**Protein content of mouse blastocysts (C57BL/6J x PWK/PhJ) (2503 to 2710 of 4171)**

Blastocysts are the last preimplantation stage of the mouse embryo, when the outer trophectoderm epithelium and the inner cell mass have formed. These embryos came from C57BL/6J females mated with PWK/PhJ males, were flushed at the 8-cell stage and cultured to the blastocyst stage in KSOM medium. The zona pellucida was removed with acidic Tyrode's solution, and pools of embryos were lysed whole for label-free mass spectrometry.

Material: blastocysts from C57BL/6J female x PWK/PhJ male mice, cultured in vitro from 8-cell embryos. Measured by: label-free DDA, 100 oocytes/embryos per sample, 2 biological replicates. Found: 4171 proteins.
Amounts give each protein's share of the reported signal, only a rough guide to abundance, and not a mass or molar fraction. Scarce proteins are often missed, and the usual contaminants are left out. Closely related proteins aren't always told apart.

| rank | gene name | description | abundance (ppm) | found in |
| --- | --- | --- | --- | --- |
| 2503 | Gstz1 | Maleylacetoacetate isomerase | 23 | 2/2 |
| 2504 | Mrpl46 | Large ribosomal subunit protein mL46 | 23 | 2/2 |
| 2505 | Ints4 | Integrator complex subunit 4 | 23 | 2/2 |
| 2506 | Prorsd1 | Prolyl-tRNA synthetase associated domain-containing protein 1 | 23 | 2/2 |
| 2507 | Mrpl15 | Large ribosomal subunit protein uL15m | 23 | 2/2 |
| 2508 | Vti1b | Vesicle transport through interaction with t-SNAREs homolog 1B | 23 | 2/2 |
| 2509 | Drg2 | Developmentally-regulated GTP-binding protein 2 | 23 | 2/2 |
| 2510 | Tmem11 | Transmembrane protein 11, mitochondrial | 23 | 1/2 |
| 2511 | Vps4a | Vacuolar protein sorting-associated protein 4A | 23 | 2/2 |
| 2512 | Clasp2 | CLIP-associating protein 2 | 23 | 2/2 |
| 2513 | Pxn | Paxillin | 23 | 2/2 |
| 2514 | Efnb2 | Ephrin-B2 | 23 | 2/2 |
| 2515 | Ovgp1 | Oviduct-specific glycoprotein | 23 | 1/2 |
| 2516 | Nubp1 | Cytosolic Fe-S cluster assembly factor NUBP1 | 23 | 2/2 |
| 2517 | Sptlc2 | Serine palmitoyltransferase 2 | 23 | 2/2 |
| 2518 | Wdr74 | WD repeat-containing protein 74 | 23 | 2/2 |
| 2519 | Scaf8 | SR-related and CTD-associated factor 8 | 23 | 2/2 |
| 2520 | Tut1 | Speckle targeted PIP5K1A-regulated poly(A) polymerase | 23 | 2/2 |
| 2521 | Cdk7 | Cyclin-dependent kinase 7 | 23 | 2/2 |
| 2522 | Dhx29 | ATP-dependent RNA helicase DHX29 | 23 | 2/2 |
| 2523 | Nelfb | Negative elongation factor B | 23 | 2/2 |
| 2524 | Bcl2l14 | Apoptosis facilitator Bcl-2-like protein 14 | 23 | 2/2 |
| 2525 | Ndufaf7 | Protein arginine methyltransferase NDUFAF7, mitochondrial | 23 | 2/2 |
| 2526 | Rbm26 | RNA-binding protein 26 | 23 | 2/2 |
| 2527 | Lpp | Lipoma-preferred partner homolog | 23 | 2/2 |
| 2528 | Pcnt | Pericentrin | 23 | 2/2 |
| 2529 | Ptpn6 | Tyrosine-protein phosphatase non-receptor type 6 | 23 | 2/2 |
| 2530 | Rer1 | Protein RER1 | 23 | 2/2 |
| 2531 | Wipf1 | WAS/WASL-interacting protein family member 1 | 23 | 2/2 |
| 2532 | Acot8 | Acyl-coenzyme A thioesterase 8 | 23 | 2/2 |
| 2533 | Eomes | Eomesodermin homolog | 23 | 2/2 |
| 2534 | Flot2 | Flotillin-2 | 23 | 2/2 |
| 2535 | Polr2l | DNA-directed RNA polymerases I, II, and III subunit RPABC5 | 23 | 2/2 |
| 2536 | Dera | Deoxyribose-phosphate aldolase | 23 | 2/2 |
| 2537 | Uba5 | Ubiquitin-like modifier-activating enzyme 5 | 22 | 2/2 |
| 2538 | Incenp | Inner centromere protein | 22 | 2/2 |
| 2539 | Sra1 | Steroid receptor RNA activator 1 | 22 | 2/2 |
| 2540 | Ccdc124 | Coiled-coil domain-containing protein 124 | 22 | 1/2 |
| 2541 | Nelfe | Negative elongation factor E | 22 | 2/2 |
| 2542 | Pkp4 | Plakophilin-4 | 22 | 2/2 |
| 2543 | Imp4 | U3 small nucleolar ribonucleoprotein protein IMP4 | 22 | 2/2 |
| 2544 | Cds2 | Phosphatidate cytidylyltransferase 2 | 22 | 2/2 |
| 2545 | Trappc12 | Trafficking protein particle complex subunit 12 | 22 | 2/2 |
| 2546 | Ppme1 | Protein phosphatase methylesterase 1 | 22 | 2/2 |
| 2547 | Pogz | Pogo transposable element with ZNF domain | 22 | 2/2 |
| 2548 | Cdc42bpb | Serine/threonine-protein kinase MRCK beta | 22 | 1/2 |
| 2549 | Uqcrq | Cytochrome b-c1 complex subunit 8 | 22 | 2/2 |
| 2550 | Arpc1a | Actin-related protein 2/3 complex subunit 1A | 22 | 2/2 |
| 2551 | Pcbd1 | Pterin-4-alpha-carbinolamine dehydratase | 22 | 2/2 |
| 2552 | Slc7a6 | Y+L amino acid transporter 2 | 22 | 2/2 |
| 2553 | Gga1 | ADP-ribosylation factor-binding protein GGA1 | 22 | 2/2 |
| 2554 | Ccnb1 | G2/mitotic-specific cyclin-B1 | 22 | 2/2 |
| 2555 | Usf1 | Upstream stimulatory factor 1 | 22 | 2/2 |
| 2556 | Atg2a | Autophagy-related protein 2 homolog A | 22 | 2/2 |
| 2557 | Mrpl23 | Large ribosomal subunit protein uL23m | 22 | 2/2 |
| 2558 | Carmil1 | F-actin-uncapping protein LRRC16A | 22 | 2/2 |
| 2559 | Sde2 | Splicing regulator SDE2 | 22 | 2/2 |
| 2560 | Rab11fip4 | Rab11 family-interacting protein 4 | 22 | 1/2 |
| 2561 | Rprd1a | Regulation of nuclear pre-mRNA domain-containing protein 1A | 22 | 2/2 |
| 2562 | Irf2bp1 | Interferon regulatory factor 2-binding protein 1 | 22 | 2/2 |
| 2563 | Slc25a35 | Solute carrier family 25 member 35 | 22 | 2/2 |
| 2564 | Pelo | Protein pelota homolog | 22 | 2/2 |
| 2565 | Nob1 | RNA-binding protein NOB1 | 22 | 2/2 |
| 2566 | Fnta | Protein farnesyltransferase/geranylgeranyltransferase type-1 subunit alpha | 22 | 2/2 |
| 2567 | Psmg1 | Proteasome assembly chaperone 1 | 22 | 2/2 |
| 2568 | Pdlim7 | PDZ and LIM domain protein 7 | 22 | 2/2 |
| 2569 | Paip2b | Polyadenylate-binding protein-interacting protein 2B | 22 | 2/2 |
| 2570 | Sap30bp | SAP30-binding protein | 22 | 2/2 |
| 2571 | Ppp6c | Serine/threonine-protein phosphatase 6 catalytic subunit | 21 | 2/2 |
| 2572 | Satb1 | DNA-binding protein SATB1 | 21 | 2/2 |
| 2573 | Vill | Villin-like protein | 21 | 2/2 |
| 2574 | Riox2 | Ribosomal oxygenase 2 | 21 | 1/2 |
| 2575 | Znf593 | Zinc finger protein 593 | 21 | 2/2 |
| 2576 | Q3TQI7 | Splicing factor C9orf78 homolog | 21 | 1/2 |
| 2577 | Pole3 | DNA polymerase epsilon subunit 3 | 21 | 2/2 |
| 2578 | Nudt9 | ADP-ribose pyrophosphatase, mitochondrial | 21 | 2/2 |
| 2579 | Lzic | Protein LZIC | 21 | 2/2 |
| 2580 | Washc5 | WASH complex subunit 5 | 21 | 2/2 |
| 2581 | Mrpl14 | Large ribosomal subunit protein uL14m | 21 | 2/2 |
| 2582 | Dst | Dystonin | 21 | 2/2 |
| 2583 | Parg | Poly(ADP-ribose) glycohydrolase | 21 | 2/2 |
| 2584 | Gsk3b | Glycogen synthase kinase-3 beta | 21 | 2/2 |
| 2585 | Ube3a | Ubiquitin-protein ligase E3A | 21 | 2/2 |
| 2586 | Eif4e2 | Eukaryotic translation initiation factor 4E type 2 | 21 | 2/2 |
| 2587 | Scrib | Protein scribble homolog | 21 | 2/2 |
| 2588 | Rbm22 | Pre-mRNA-splicing factor RBM22 | 21 | 2/2 |
| 2589 | Mrps10 | Small ribosomal subunit protein uS10m | 21 | 2/2 |
| 2590 | Htatsf1 | 17S U2 SnRNP complex component HTATSF1 | 21 | 2/2 |
| 2591 | Wdhd1 | WD repeat and HMG-box DNA-binding protein 1 | 21 | 2/2 |
| 2592 | Fam107b | Protein FAM107B | 21 | 2/2 |
| 2593 | Tle4/Tle1 | Transducin-like enhancer protein 4 | 21 | 2/2 |
| 2594 | Mia3 | Transport and Golgi organization protein 1 homolog | 21 | 2/2 |
| 2595 | Fblim1 | Filamin-binding LIM protein 1 | 21 | 2/2 |
| 2596 | Plekhf2 | Pleckstrin homology domain-containing family F member 2 | 21 | 2/2 |
| 2597 | Snx27 | Sorting nexin-27 | 21 | 1/2 |
| 2598 | Dip2b | Disco-interacting protein 2 homolog B | 21 | 2/2 |
| 2599 | Surf1 | Surfeit locus protein 1 | 21 | 2/2 |
| 2600 | Mrps5 | Small ribosomal subunit protein uS5m | 21 | 2/2 |
| 2601 | Tacstd2 | Tumor-associated calcium signal transducer 2 | 21 | 2/2 |
| 2602 | Agpat2 | 1-acyl-sn-glycerol-3-phosphate acyltransferase beta | 21 | 2/2 |
| 2603 | Cdk5rap3 | CDK5 regulatory subunit-associated protein 3 | 21 | 2/2 |
| 2604 | Noc4l | Nucleolar complex protein 4 homolog | 21 | 2/2 |
| 2605 | Ppp2ca | Serine/threonine-protein phosphatase 2A catalytic subunit alpha isoform | 21 | 1/2 |
| 2606 | Rrp1b | Ribosomal RNA processing protein 1 homolog B | 21 | 2/2 |
| 2607 | Pithd1 | PITH domain-containing protein 1 | 20 | 2/2 |
| 2608 | Acsl4 | Long-chain-fatty-acid--CoA ligase 4 | 20 | 2/2 |
| 2609 | Cltb | Clathrin light chain B | 20 | 1/2 |
| 2610 | Nop16 | Nucleolar protein 16 | 20 | 2/2 |
| 2611 | Gca | Grancalcin | 20 | 2/2 |
| 2612 | Ufl1 | E3 UFM1-protein ligase 1 | 20 | 2/2 |
| 2613 | Reep5 | Receptor expression-enhancing protein 5 | 20 | 2/2 |
| 2614 | Sdf2l1 | Stromal cell-derived factor 2-like protein 1 | 20 | 2/2 |
| 2615 | Mrpl9 | Large ribosomal subunit protein bL9m | 20 | 2/2 |
| 2616 | Nmd3 | 60S ribosomal export protein NMD3 | 20 | 2/2 |
| 2617 | Rmc1 | Regulator of MON1-CCZ1 complex | 20 | 2/2 |
| 2618 | Dync1li2 | Cytoplasmic dynein 1 light intermediate chain 2 | 20 | 2/2 |
| 2619 | Tp53bp1 | TP53-binding protein 1 | 20 | 2/2 |
| 2620 | Arl2 | ADP-ribosylation factor-like protein 2 | 20 | 2/2 |
| 2621 | Tiprl | TIP41-like protein | 20 | 2/2 |
| 2622 | Fbxl20 | F-box/LRR-repeat protein 20 | 20 | 2/2 |
| 2623 | Alg13 | UDP-N-acetylglucosamine transferase subunit ALG13 | 20 | 2/2 |
| 2624 | Pnpt1 | Polyribonucleotide nucleotidyltransferase 1, mitochondrial | 20 | 2/2 |
| 2625 | Zzef1 | Zinc finger ZZ-type and EF-hand domain-containing protein 1 | 20 | 2/2 |
| 2626 | Sec63 | Translocation protein SEC63 homolog | 20 | 2/2 |
| 2627 | Tfip11 | Tuftelin-interacting protein 11 | 20 | 2/2 |
| 2628 | Cpt1a | Carnitine O-palmitoyltransferase 1, liver isoform | 20 | 2/2 |
| 2629 | Meaf6 | Chromatin modification-related protein MEAF6 | 20 | 2/2 |
| 2630 | Tbl2 | Transducin beta-like protein 2 | 20 | 2/2 |
| 2631 | Ube2e2/Ube2e3 | Ubiquitin-conjugating enzyme E2 E2 | 20 | 2/2 |
| 2632 | Mdc1 | Mediator of DNA damage checkpoint protein 1 | 20 | 2/2 |
| 2633 | Gtf2i | General transcription factor II-I | 20 | 2/2 |
| 2634 | Mak16 | Protein MAK16 homolog | 20 | 1/2 |
| 2635 | Gata3 | Trans-acting T-cell-specific transcription factor GATA-3 | 20 | 2/2 |
| 2636 | Mrps28 | Small ribosomal subunit protein bS1m | 20 | 2/2 |
| 2637 | Pfn2 | Profilin-2 | 20 | 2/2 |
| 2638 | Spart | Spartin | 20 | 2/2 |
| 2639 | Polr1e | DNA-directed RNA polymerase I subunit RPA49 | 20 | 2/2 |
| 2640 | Usp33 | Ubiquitin carboxyl-terminal hydrolase 33 | 20 | 2/2 |
| 2641 | Amt | Aminomethyltransferase, mitochondrial | 20 | 2/2 |
| 2642 | Slc25a1 | Tricarboxylate transport protein, mitochondrial | 20 | 2/2 |
| 2643 | Selenof | Selenoprotein F | 20 | 2/2 |
| 2644 | Phf14 | PHD finger protein 14 | 20 | 2/2 |
| 2645 | Esrp2 | Epithelial splicing regulatory protein 2 | 20 | 2/2 |
| 2646 | Dnmt3l | DNA (cytosine-5)-methyltransferase 3-like | 20 | 2/2 |
| 2647 | Ints7 | Integrator complex subunit 7 | 20 | 2/2 |
| 2648 | Gab1 | GRB2-associated-binding protein 1 | 20 | 1/2 |
| 2649 | Ufc1 | Ubiquitin-fold modifier-conjugating enzyme 1 | 19 | 2/2 |
| 2650 | Zmiz1 | Zinc finger MIZ domain-containing protein 1 | 19 | 2/2 |
| 2651 | Mrps15 | Small ribosomal subunit protein uS15m | 19 | 2/2 |
| 2652 | Sdad1 | Protein SDA1 homolog | 19 | 2/2 |
| 2653 | Cat | Catalase | 19 | 2/2 |
| 2654 | Naa30 | N-alpha-acetyltransferase 30 | 19 | 2/2 |
| 2655 | Coq6 | Ubiquinone biosynthesis monooxygenase COQ6, mitochondrial | 19 | 2/2 |
| 2656 | Parn | Poly(A)-specific ribonuclease PARN | 19 | 2/2 |
| 2657 | Ndufa11 | NADH dehydrogenase [ubiquinone] 1 alpha subcomplex subunit 11 | 19 | 2/2 |
| 2658 | Oga | Protein O-GlcNAcase | 19 | 2/2 |
| 2659 | Mpi | Mannose-6-phosphate isomerase | 19 | 2/2 |
| 2660 | Abcb6 | ATP-binding cassette sub-family B member 6 | 19 | 2/2 |
| 2661 | Mdp1 | Magnesium-dependent phosphatase 1 | 19 | 2/2 |
| 2662 | Mcfd2 | Multiple coagulation factor deficiency protein 2 homolog | 19 | 2/2 |
| 2663 | Kpna1 | Importin subunit alpha-5 | 19 | 1/2 |
| 2664 | Pdpk1 | 3-phosphoinositide-dependent protein kinase 1 | 19 | 2/2 |
| 2665 | Arglu1 | Arginine and glutamate-rich protein 1 | 19 | 2/2 |
| 2666 | Cdca3 | Cell division cycle-associated protein 3 | 19 | 2/2 |
| 2667 | Ube2h | Ubiquitin-conjugating enzyme E2 H | 19 | 2/2 |
| 2668 | Ptp4a2 | Protein tyrosine phosphatase type IVA 2 | 19 | 2/2 |
| 2669 | Man2c1 | Alpha-mannosidase 2C1 | 19 | 2/2 |
| 2670 | Urb1 | Nucleolar pre-ribosomal-associated protein 1 | 19 | 2/2 |
| 2671 | Znf598 | E3 ubiquitin-protein ligase ZNF598 | 19 | 2/2 |
| 2672 | Aars2 | Alanine--tRNA ligase, mitochondrial | 19 | 2/2 |
| 2673 | Stmn1 | Stathmin | 19 | 2/2 |
| 2674 | Cab39l | Calcium-binding protein 39-like | 18 | 2/2 |
| 2675 | Rnf7 | RING-box protein 2 | 18 | 2/2 |
| 2676 | Mettl16 | RNA N(6)-adenosine-methyltransferase METTL16 | 18 | 2/2 |
| 2677 | Cystm1 | Cysteine-rich and transmembrane domain-containing protein 1 | 18 | 1/2 |
| 2678 | Mrpl50 | Large ribosomal subunit protein mL50 | 18 | 2/2 |
| 2679 | Saal1 | Protein SAAL1 | 18 | 2/2 |
| 2680 | Pcm1 | Pericentriolar material 1 protein | 18 | 2/2 |
| 2681 | Fmnl2 | Formin-like protein 2 | 18 | 1/2 |
| 2682 | Grhl2 | Grainyhead-like protein 2 homolog | 18 | 2/2 |
| 2683 | Vps45 | Vacuolar protein sorting-associated protein 45 | 18 | 2/2 |
| 2684 | Spout1 | 28S rRNA (uridine-N(3))-methyltransferase | 18 | 2/2 |
| 2685 | Yy1 | Transcriptional repressor protein YY1 | 18 | 2/2 |
| 2686 | Bcas3 | BCAS3 microtubule associated cell migration factor | 18 | 2/2 |
| 2687 | Chlsn | Cholesin | 18 | 2/2 |
| 2688 | Abracl | Costars family protein ABRACL | 18 | 2/2 |
| 2689 | Apmap | Adipocyte plasma membrane-associated protein | 18 | 2/2 |
| 2690 | Brd8 | Bromodomain-containing protein 8 | 18 | 2/2 |
| 2691 | Idi1 | Isopentenyl-diphosphate Delta-isomerase 1 | 18 | 2/2 |
| 2692 | Egln1 | Egl nine homolog 1 | 18 | 2/2 |
| 2693 | H2bc1 | Histone H2B type 1-A | 18 | 1/2 |
| 2694 | Nipsnap3b | Protein NipSnap homolog 3B | 18 | 2/2 |
| 2695 | Ppig | Peptidyl-prolyl cis-trans isomerase G | 18 | 1/2 |
| 2696 | Armc6 | Armadillo repeat-containing protein 6 | 18 | 2/2 |
| 2697 | Esrp1 | Epithelial splicing regulatory protein 1 | 18 | 2/2 |
| 2698 | Washc3 | WASH complex subunit 3 | 18 | 2/2 |
| 2699 | Soat1 | Sterol O-acyltransferase 1 | 18 | 2/2 |
| 2700 | Prmt7 | Protein arginine N-methyltransferase 7 | 18 | 2/2 |
| 2701 | Men1 | Menin | 18 | 2/2 |
| 2702 | Vps33b | Vacuolar protein sorting-associated protein 33B | 18 | 2/2 |
| 2703 | Ints1 | Integrator complex subunit 1 | 18 | 2/2 |
| 2704 | Atp6v0a1 | V-type proton ATPase 116 kDa subunit a 1 | 18 | 2/2 |
| 2705 | Pou2f1/Pou2f3/Pou2f2 | POU domain, class 2, transcription factor 1 | 18 | 2/2 |
| 2706 | Mrps34 | Small ribosomal subunit protein mS34 | 18 | 2/2 |
| 2707 | Stx8 | Syntaxin-8 | 18 | 2/2 |
| 2708 | Shroom3 | Protein Shroom3 | 18 | 2/2 |
| 2709 | Tmem214 | Transmembrane protein 214 | 18 | 2/2 |
| 2710 | Nopchap1 | NOP protein chaperone 1 | 18 | 2/2 |